Caenorhabditis elegans Cns1/TTC4 wheel domain-containing protein (ttc-4)

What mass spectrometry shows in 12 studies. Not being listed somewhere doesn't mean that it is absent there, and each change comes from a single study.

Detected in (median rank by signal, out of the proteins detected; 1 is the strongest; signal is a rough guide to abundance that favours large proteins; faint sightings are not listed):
  whole organism [#1500 of 5100 (3 studies, 1300 to 1800)]
  whole animal [#1600 of 5000 (3 studies, 1500 to 2200)]
  young adult [#1800 of 4900 (1 study)]
  gonad [#1700 of 2700 (1 study)]

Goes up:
  whole 4-day-old adult Caenorhabditis elegans EG1285 unc-47p::GFP GABAergic reporter worms; 200 µg/mL silica nanoparticles vs water mock control: 1.6x (n=6)

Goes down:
  single whole adult Caenorhabditis elegans worms; adult day 5 vs adult day 1: 1.6x (n=11)
  insoluble protein aggregates from Caenorhabditis elegans; day 6 vs day 0, wild type: 1.7x (n=3)

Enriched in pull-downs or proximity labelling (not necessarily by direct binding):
  TurboID proximity-labelling pull-downs from adult Caenorhabditis elegans; TurboID::PRG-1 pull-down vs TurboID::PIE-1 3'UTR control: 2.2x (n=3)